## Inosine-5'-monophosphate dehydrogenase (IMPDH2) in Gallus gallus

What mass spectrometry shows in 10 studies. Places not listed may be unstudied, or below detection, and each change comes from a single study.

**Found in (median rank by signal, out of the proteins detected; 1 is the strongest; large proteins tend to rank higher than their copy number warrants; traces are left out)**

  DT40 cells [no. 160 of 5100 (2 studies, 120 to 190)]
  bursa of Fabricius (Gallus gallus with Reticuloendotheliosis virus) [no. 230 of 5600 (1 study)]
  chondrogenic micromass culture [no. 250 of 5900 (1 study)]
  midbrain [no. 310 of 5800 (1 study)]
  brain [no. 810 of 6300 (1 study)]
  skeletal muscle [no. 390 of 1000 (1 study)]
  breast muscle [no. 610 of 1300 (1 study)]
  embryonic fibroblasts [no. 850 of 2300 (1 study)]
  liver [no. 1400 of 3300 (2 studies, 700 to 2100)]